Canis lupus LPGAT1 Lysophosphatidylglycerol acyltransferase 1

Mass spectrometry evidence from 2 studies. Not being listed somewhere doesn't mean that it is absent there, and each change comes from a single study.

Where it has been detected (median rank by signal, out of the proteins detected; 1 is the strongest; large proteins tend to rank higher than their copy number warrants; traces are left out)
endothelial colony-forming cells | #4800 of 7200 (1 study)

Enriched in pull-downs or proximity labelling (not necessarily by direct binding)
anti-GFP pull-downs from MDCK-C7 cells expressing tagged human claudins or GFP; claudin 1 pull-down vs GFP alone: 2.7x (n=4)
anti-GFP pull-downs from MDCK-C7 cells expressing tagged human claudins or GFP; claudin 10b pull-down vs GFP alone: 3.9x (n=4)
anti-GFP pull-downs from MDCK-C7 cells expressing tagged human claudins or GFP; claudin 12 pull-down vs GFP alone: 3.9x (n=4)
anti-GFP pull-downs from MDCK-C7 cells expressing tagged human claudins or GFP; claudin 14 pull-down vs GFP alone: 2.9x (n=4); this study has 6 more such comparisons